== Ppp2r5b (Serine/threonine-protein phosphatase 2A 56 kDa regulatory subunit beta isoform) in Mus musculus ==

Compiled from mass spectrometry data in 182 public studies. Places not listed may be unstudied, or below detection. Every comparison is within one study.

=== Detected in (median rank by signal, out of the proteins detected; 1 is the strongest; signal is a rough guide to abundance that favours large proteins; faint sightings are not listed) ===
dorsal root ganglion: rank 1400 of 8800 (2 studies, 1300 to 1600)
peripheral nerve: rank 890 of 2900 (1 study)
hippocampal neurons: rank 1600 of 7300 (2 studies, 1500 to 1700)
nucleus accumbens: rank 1500 of 5400 (1 study)
nucleus pulposus: rank 1400 of 4300 (1 study)
primary neurons: rank 2100 of 9200 (1 study)
reticulocytes: rank 1100 of 2000 (1 study)
brainstem: rank 1700 of 5000 (2 studies, 1400 to 2000)
hypothalamus: rank 2100 of 7100 (3 studies, 2000 to 2700)
midbrain: rank 1800 of 5100 (1 study)
cerebellum: rank 2000 of 5700 (8 studies, middle half 1800 to 2300)
sciatic nerve: rank 2100 of 6400 (5 studies, 1300 to 2600)
podocytes: rank 2400 of 7400 (1 study)
striatum: rank 2300 of 6100 (6 studies, 1500 to 3300)
quadriceps muscle: rank 2000 of 4200 (2 studies, 1300 to 2600)
frontal cortex: rank 2200 of 5400 (2 studies, 1500 to 3000)
cortex: rank 2200 of 5400 (2 studies, 2000 to 2500)
spinal cord: rank 1800 of 3500 (3 studies, 1800 to 3600)
cortical neurons: rank 2400 of 6000 (5 studies, 1100 to 4100)
dentate gyrus: rank 2200 of 4700 (1 study)
NSC-34 cells: rank 2500 of 6300 (1 study)
brain: rank 2500 of 5800 (30 studies, middle half 2000 to 2900)
cerebral cortex: rank 2400 of 5600 (10 studies, middle half 2000 to 2600)
hippocampus: rank 2300 of 4800 (29 studies, middle half 1900 to 2800)
thalamus: rank 3200 of 8800 (1 study)
soleus muscle: rank 2400 of 4900 (2 studies, 2300 to 2500)
C2C12 cells: rank 2900 of 7200 (1 study)
corpus callosum: rank 2400 of 5100 (2 studies, 2200 to 2700)
adipose tissue: rank 2800 of 6500 (1 study)
left ventricle: rank 2500 of 5100 (2 studies, 2200 to 2900)
cortico-hippocampal neurons: rank 2200 of 3800 (1 study)
astrocytes: rank 3000 of 6800 (2 studies, 2100 to 3800)
brown adipose tissue: rank 2800 of 6100 (3 studies, 2300 to 4500)
ventral tegmental area: rank 2100 of 3200 (1 study)
glomeruli: rank 3700 of 9700 (1 study)
olfactory bulb: rank 2700 of 5200 (2 studies, 2300 to 3100)
forebrain: rank 3300 of 7600 (1 study)
mixed forebrain culture: rank 2200 of 3300 (1 study)
heart left ventricle: rank 2700 of 5000 (1 study)
pancreatic islets: rank 3500 of 8400 (3 studies, 2600 to 3600)
visceral adipose tissue: rank 3600 of 8700 (1 study)
cortical cultures (Mus musculus with Human alphaherpesvirus 1): rank 2500 of 4100 (1 study)
prefrontal cortex: rank 3200 of 6200 (3 studies, 2800 to 4100)
subcutaneous adipose tissue: rank 3800 of 8700 (1 study)
forebrain excitatory neurons: rank 2800 of 4700 (1 study)
hippocampal CA pyramidal cell layer: rank 2500 of 3800 (1 study)
cortical cultures: rank 2700 of 4200 (1 study)
spinal cord neural stem cells: rank 3200 of 5400 (1 study)
cultured hippocampal neurons: rank 2900 of 4400 (1 study)
spinal cord stem cell cultures: rank 3100 of 4900 (1 study)
subcutaneous white adipose tissue: rank 3500 of 6100 (3 studies, 3400 to 5000)
gonadal adipose tissue: rank 3600 of 6400 (1 study)
retina: rank 3700 of 6700 (4 studies, 1900 to 4600)
diaphragm: rank 3600 of 6100 (1 study)
cancer-associated fibroblasts: rank 3400 of 5500 (1 study)
brain endothelial cells: rank 3900 of 7200 (1 study)
gonadal white adipocytes: rank 4100 of 7600 (1 study)
right ventricle: rank 3300 of 4900 (1 study)
bone marrow: rank 3800 of 6200 (1 study)
liver: rank 4400 of 8300 (4 studies, 4100 to 6700)
heart: rank 3800 of 5900 (3 studies, 3400 to 4800)
neural retina: rank 3900 of 6200 (2 studies, 3400 to 4400)
cortical astrocytes: rank 4000 of 6500 (1 study)
embryonic stem cells: rank 4300 of 7200 (1 study)
mIMCD3 cells: rank 3800 of 5400 (1 study)
spleen: rank 4700 of 8200 (4 studies, 3400 to 5800)
lung: rank 4800 of 8200 (6 studies, 3100 to 5800)
IMG microglial cells: rank 4900 of 8100 (1 study)
large intestine: rank 4700 of 7300 (1 study)
embryo head: rank 4700 of 7400 (1 study)
stomach: rank 4900 of 7700 (2 studies, 4000 to 5800)
muscle stem cells: rank 4700 of 6900 (1 study)
embryonic fibroblasts: rank 4800 of 6900 (3 studies, 4100 to 5400)
kidney glomerulus: rank 5500 of 8800 (1 study)
kidney: rank 5400 of 8600 (2 studies, 4200 to 6700)
thoracic aorta: rank 5300 of 7900 (1 study)
bone marrow-derived macrophages: rank 5300 of 7800 (1 study)
fibroblasts: rank 5400 of 7900 (1 study)

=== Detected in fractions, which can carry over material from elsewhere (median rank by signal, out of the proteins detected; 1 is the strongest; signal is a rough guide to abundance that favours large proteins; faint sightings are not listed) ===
cortical neuron neurites, neurites: rank 1100 of 4500 (1 study)
striatum, synaptosomes: rank 1700 of 7800 (1 study)
cortical neuron soma, soma: rank 1700 of 5800 (1 study)
cerebral cortex, cytosol: rank 2000 of 8200 (1 study)
hippocampus, cytosol: rank 2300 of 7800 (1 study)

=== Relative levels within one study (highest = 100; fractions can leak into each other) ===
brain 100, kidney 31, liver 31
brain 100, lung 50, subcutaneous white adipose tissue 50, bone marrow 44, down to large intestine 28
sciatic nerve 100, dorsal root ganglion 93, dorsal spinal cord 47, paw skin 29

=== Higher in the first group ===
Compound 27 Elovl1 inhibitor (5 days) vs vehicle [cytoplasmic fraction of bone marrow cells from INR leukemic mice co-cultured with bone marrow endothelial cells]: 1.7× (n=3)
Compound 27 Elovl1 inhibitor (7 days) vs vehicle [membrane fraction of bone marrow cells from INR leukemic mice co-cultured with bone marrow endothelial cells]: 1.6× (n=3)
day 3 vs day 0 of reprogramming, wild-type [mouse embryonic fibroblasts and early iPSC colonies during reprogramming with Yamanaka factors]: 2.5× (n=3)
day 3 vs day 0 of reprogramming, CYLD-deficient [mouse embryonic fibroblasts and early iPSC colonies during reprogramming with Yamanaka factors]: 1.5× (n=3)
Ctu1 knockout vs control, both with 50 nM rapamycin [mouse EPP2 pancreatic cancer cells with doxycycline-induced Cas9]: 1.8× (n=5)
Elp3 knockout vs control, both with 50 nM rapamycin [mouse EPP2 pancreatic cancer cells with doxycycline-induced Cas9]: 2.2× (n=5)
50 nM rapamycin (40 h) vs DMSO in Ctu1 knockout cells [mouse EPP2 pancreatic cancer cells with doxycycline-induced Cas9]: 1.5× (n=5)
50 nM rapamycin (40 h) vs DMSO in Elp3 knockout cells [mouse EPP2 pancreatic cancer cells with doxycycline-induced Cas9]: 1.9× (n=5)
Neisseria OMVs (50 µg/mL, 24 h) vs PBS [mouse macrophages in culture]: 2.3× (n=3)
E15.5 vs E14 [neocortex lysate of CD-1 mice]: 1.8× (n=3)
beta-cell Vps41 knockout vs floxed control [pancreatic islets of female mice]: 2.3× (n=3)
4 weeks vs 1 week of age [spleen of C57BL/6J mice]: 1.7× (n=10)
cold (5 °C) vs thermoneutral (30 °C), 3 weeks [subcutaneous white adipose tissue of male C57BL/6J mice]: 1.6× (n=5)

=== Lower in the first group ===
Zbed6 knockout vs wild type [C2C12 mouse myoblast cells]: 1.7×
wild-type C. rodentium-attached cells (6 dpi) vs uninfected [EpCAM+ colonic epithelial cells sorted from distal colon of C57BL/6 mice]: 2.8× (n=3)
CRM12 C. rodentium-attached cells (6 dpi) vs uninfected [EpCAM+ colonic epithelial cells sorted from distal colon of C57BL/6 mice]: 3.2× (n=3)
C. rodentium-attached vs non-attached cells, CRM12 infection at 6 dpi [EpCAM+ colonic epithelial cells sorted from distal colon of C57BL/6 mice]: 1.5× (n=3)
muscle-specific Taz knockout vs wild type, both on high-fat control diet [gastrocnemius muscle of adult male mice]: 1.6× (n=5)
osmotic stress (sucrose 450 mosm/L, 24 h) vs control medium, both mock transfected [mouse embryonic fibroblast (MEF) cells]: 2.7× (n=5)
Pkp2 conditional knockout vs control [right ventricle of mice]: 1.4× (n=5)

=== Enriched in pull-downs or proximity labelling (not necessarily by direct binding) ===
microcystin-LR beads vs empty beads, double knockout cells [microcystin-LR bead pull-downs from mouse embryonic fibroblasts]: 3.2× (n=3)

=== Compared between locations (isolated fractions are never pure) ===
brain capillary fraction vs whole brain lysate [Mus musculus]: 4.7× lower (n=4)
isolated brain endothelial cells vs full brain tissue [Mus musculus]: 3.8× lower (n=4)
dorsal spinal cord vs dorsal root ganglia [Mus musculus]: 2× lower (n=6)
kidney vs brain [Mus musculus]: 3.3× lower (n=2)
liver vs brain [Mus musculus]: 3.3× lower (n=2)

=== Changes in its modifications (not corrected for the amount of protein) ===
S13 phosphorylation (Q6PD28): insulin (100 nM, 10 min) vs no insulin, in MPQ-treated cells [mouse 3T3-L1 adipocytes differentiated in culture]: quantified only in MPQ insulin (n=4)
S16 phosphorylation (Q6PD28): insulin stimulation vs no insulin, both untreated [3T3-L1 adipocytes differentiated in culture from fibroblasts]: quantified only in control insulin (n=4)
S16 phosphorylation (Q6PD28): insulin (100 nM, 10 min) vs no insulin, in control cells [mouse 3T3-L1 adipocytes differentiated in culture]: quantified only in control insulin (n=6)
S16 phosphorylation (Q6PD28): insulin (100 nM, 10 min) vs no insulin, in dexamethasone-treated cells [mouse 3T3-L1 adipocytes differentiated in culture]: quantified only in dex insulin (n=4)
S16 phosphorylation (Q6PD28): insulin (100 nM, 10 min) vs no insulin, in MPQ-treated cells [mouse 3T3-L1 adipocytes differentiated in culture]: quantified only in MPQ insulin (n=4)
S16 phosphorylation (Q6PD28): dexamethasone vs untreated, both insulin-stimulated [mouse 3T3-L1 adipocytes differentiated in culture]: 1.8× lower (n=4); this study has 2 more such comparisons
S16 phosphorylation (Q6PD28): JAK2 V617F vs wild-type JAK2, both untreated [mouse Ba/F3 pro-B cells expressing JAK2]: quantified only in V617F untreated (n=4)
S20 phosphorylation (Q6PD28): insulin (100 nM, 10 min) vs no insulin, in control cells [mouse 3T3-L1 adipocytes differentiated in culture]: quantified only in control insulin (n=6)
S20 phosphorylation (Q6PD28): insulin (100 nM, 10 min) vs no insulin, in dexamethasone-treated cells [mouse 3T3-L1 adipocytes differentiated in culture]: quantified only in dex insulin (n=4)
S20 phosphorylation (Q6PD28): insulin (100 nM, 10 min) vs no insulin, in MPQ-treated cells [mouse 3T3-L1 adipocytes differentiated in culture]: quantified only in MPQ insulin (n=4)
S20 phosphorylation (Q6PD28): dexamethasone vs untreated, both insulin-stimulated [mouse 3T3-L1 adipocytes differentiated in culture]: 1.8× lower (n=4); this study has 2 more such comparisons
S20 phosphorylation (Q6PD28): JAK2 V617F vs wild-type JAK2, both untreated [mouse Ba/F3 pro-B cells expressing JAK2]: quantified only in V617F untreated (n=4)
S44 phosphorylation (Q6PD28): 4OHT induction of cRAF-ErT2 (2 h) vs non-induced, both with DMSO [Erk1-knockout, Erk2-null mouse embryonic stem cells expressing analogue-sensitive Erk2 Q103A and inducible cRAF-ErT2]: 1.8× lower (n=3)
S46 phosphorylation (Q6PD28): dexamethasone vs untreated, both unstimulated [mouse 3T3-L1 adipocytes differentiated in culture]: 1.6× lower (n=4)
S46 phosphorylation (Q6PD28): Ybx1 shRNA knockdown vs non-targeting shRNA [mouse Ba/F3 pro-B cells expressing JAK2 V617F]: 1.9× lower (n=4)
S46 phosphorylation (Q6PD28): 4OHT induction of cRAF-ErT2 (2 h) vs non-induced, both with DMSO [Erk1-knockout, Erk2-null mouse embryonic stem cells expressing analogue-sensitive Erk2 Q103A and inducible cRAF-ErT2]: 2.1× lower (n=3)
S48 phosphorylation (Q6PD28): 4OHT induction of cRAF-ErT2 (2 h) vs non-induced, both with DMSO [Erk1-knockout, Erk2-null mouse embryonic stem cells expressing analogue-sensitive Erk2 Q103A and inducible cRAF-ErT2]: 2.2× lower (n=3)
T12 phosphorylation (Q6PD28): insulin (100 nM, 10 min) vs no insulin, in control cells [mouse 3T3-L1 adipocytes differentiated in culture]: 140× higher (n=6)